== PA14_44311 (Thioester reductase (TE) domain-containing protein) in Pseudomonas aeruginosa ==

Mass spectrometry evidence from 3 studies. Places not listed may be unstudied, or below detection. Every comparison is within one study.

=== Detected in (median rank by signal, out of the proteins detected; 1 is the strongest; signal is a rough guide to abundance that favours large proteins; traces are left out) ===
- cultured cells	rank 1800 of 2700 (1 study)

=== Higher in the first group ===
- Pseudomonas aeruginosa UCBPP-PA14 cells in MOPS minimal medium | nutrient-replete growth vs 48 h nitrogen starvation | 23-fold (n=4)

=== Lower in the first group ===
- Pseudomonas aeruginosa PA14 liquid cultures | 3 h vs 1 h of growth | 2.6-fold (n=4)
- Pseudomonas aeruginosa PA14 liquid cultures | 6 h vs 1 h of growth | 6.9-fold (n=4)
- Pseudomonas aeruginosa PA14 liquid cultures | 10 h vs 1 h of growth | 6.8-fold (n=4)